## Muricholic acid

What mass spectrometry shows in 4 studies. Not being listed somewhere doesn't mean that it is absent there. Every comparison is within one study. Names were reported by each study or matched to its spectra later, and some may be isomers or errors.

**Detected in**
feces (Homo sapiens); 1 study
blood serum (Mus musculus); 1 study
liver (Mus musculus); 1 study
blood plasma (Mus musculus); 1 study

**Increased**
Dp16 vs wild type, males [plasma of adult male mice]: 24× (n=5)
Dp16 vs wild type, both on high-fat diet [plasma of male and female mice]: 16× (n=13)
Cox10 knockout vs Cox10 floxed control [liver of adult mice with AAV-mediated hepatocyte Cox10 deletion or floxed controls]: 37× (n=5)